Title: Lipid species in WM47 human melanoma xenograft tumors from mice on a control diet

WM47 is a BRAF-mutant human melanoma cell line. Here it was grown as xenografts in immunocompromised mice on a standard control diet. The frozen tumors were homogenized and measured with a targeted flow-injection MS/MS lipid panel that resolves species by sum or partial fatty acyl composition.

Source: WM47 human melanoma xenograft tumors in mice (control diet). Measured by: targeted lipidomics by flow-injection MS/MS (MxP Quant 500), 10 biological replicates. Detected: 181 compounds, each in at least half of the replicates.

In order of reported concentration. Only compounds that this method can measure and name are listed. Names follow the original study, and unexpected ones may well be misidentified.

PC 34:1; PC 34:2; PC 32:1; PC 36:2; PC 36:3; SM 18:1;O2/16:0; PC 32:0; PC 36:4; PC 30:0; PC 36:1; PC 32:2; LPC 16:0; PC 38:4; PC 38:5.
PC O-34:1; PC 34:3; PC 38:6; LPC 18:0; SM 18:1;O2/18:0; PC 38:3; LPC 18:1; HexCer 18:1;O2/16:0; SM 18:1;O2/18:1; PC O-38:5; SM 18:1;O2/16:1; PC O-32:1; PC O-34:2; PC O-36:2.
HexCer 18:1;O2/24:1; DG 18:1_18:2; PC 40:6; PC O-36:4; PC O-36:1; SM 18:1;O2/24:1; LPC 18:2; PC 36:5; Hex2Cer 18:1;O2/16:0; PC O-36:3; Cer 18:1;O2/16:0; HexCer 18:1;O2/18:0; DG 16:0_18:1; PC O-38:4.
PC 40:5; PC 28:1; Cer 18:1;O2/18:0; SM 18:1;O2/24:0; Cer 18:2;O2/18:0; HexCer 18:1;O2/22:0; PC O-30:0; PC 34:4; PC O-38:6; PC O-34:0; DG 18:1_18:1; Cer 18:1;O2/24:1; LPC 16:1; PC O-36:5.
PC O-40:1; PC O-38:2; PC 38:0; LPC 20:4; PC O-38:3; DG 16:0_18:2; PC 40:4; DG 17:0_18:1; SM 18:1;O2/14:1;O; PC O-38:0; Hex2Cer 18:1;O2/18:0; TG 18:1_34:1; PC 32:3; Hex2Cer 18:1;O2/24:1.
PC O-40:5; TG 18:1_36:2; PC O-40:6; TG 18:1_34:2; Cer 18:2;O2/16:0; HexCer 18:1;O2/20:0; Cer 18:2;O2/24:1; HexCer 18:2;O2/22:0; HexCer 18:1;O2/24:0; PC O-36:0; PC O-38:1; PC O-32:2; PC O-42:3; Cer 18:1;O2/14:0.
SM 18:1;O2/16:1;O; PC 42:6; LPC 17:0; PC O-34:3; PC O-40:4; PC 36:6; TG 16:0_34:1; Hex3Cer 18:1;O2/16:0; PC 40:3; TG 16:0_36:2; TG 18:1_32:1; TG 18:1_36:3; TG 18:2_34:1; PC 42:5.
Hex2Cer 18:1;O2/14:0; PC O-42:1; LPC 28:0; TG 16:1_34:1; TG 16:0_32:1; TG 18:1_32:0; HexCer 18:1;O2/23:0; TG 16:1_34:2; HexCer 18:2;O2/18:0; TG 16:1_32:1; Cer 18:1;O2/22:0; Cer 18:0;O2/24:1; PC O-40:3; PC 40:2.
PC O-42:2; TG 16:1_36:2; Cer 18:2;O2/20:0; Cer 18:2;O2/22:0; SM 18:1;O2/22:2;O; Cer 18:1;O2/24:0; Hex3Cer 18:1;O2/24:1; PC O-40:2; TG 16:1_32:0; TG 18:1_34:3; TG 18:1_32:2; Hex2Cer 18:1;O2/22:0; Cer 18:1;O2/20:0; PC 42:4.
TG 18:1_30:0; TG 18:1_30:1; LPC 28:1; Cer 18:2;O2/24:0; TG 16:0_32:2; TG 16:1_36:3; Hex2Cer 18:1;O2/24:0; TG 16:1_32:2; PC O-44:5; PC O-44:3; TG 16:1_30:1; TG 17:0_34:1; TG 14:0_34:1; SM 18:1;O2/22:1;O.
TG 14:0_34:2; TG 18:3_38:6; PC 42:2; TG 17:0_32:1; TG 14:0_36:2; Hex2Cer 18:1;O2/20:0; TG 18:0_32:1; TG 18:1_33:1; TG 16:0_33:1; TG 16:1_28:0; Hex3Cer 18:1;O2/22:0; TG 18:1_38:5; TG 16:1_34:3; LPC 26:0.
TG 17:0_34:2; TG 16:1_34:0; TG 16:1_36:1; Cer 18:1;O2/18:1; PC O-30:2; HexCer 18:2;O2/16:0; Cer 18:1;O2/23:0; TG 16:0_28:1; TG 14:0_32:2; TG 22:6_34:1; TG 18:1_38:6; HexCer 18:1;O2/18:1; Hex3Cer 18:1;O2/18:0; TG 20:4_34:1.
Cer 18:0;O2/18:0; PC 42:1; TG 17:2_36:2; SM 18:1;O2/24:1;O; HexCer 18:2;O2/20:0; TG 17:0_36:3; TG 14:0_36:1; Hex3Cer 18:1;O2/26:1; TG 22:5_32:0; TG 18:0_30:0; TG 20:5_34:1; SM 18:1;O2/26:1; SM 18:1;O2/26:0.

PC 34:1, PC 34:2, PC 32:1 and PC 36:2 lead the list. SM 18:1;O2/16:0 ranks sixth, and lysophosphatidylcholines such as LPC 16:0 and LPC 18:0 are also among the more abundant entries. The tumors include mouse stromal and blood-derived material.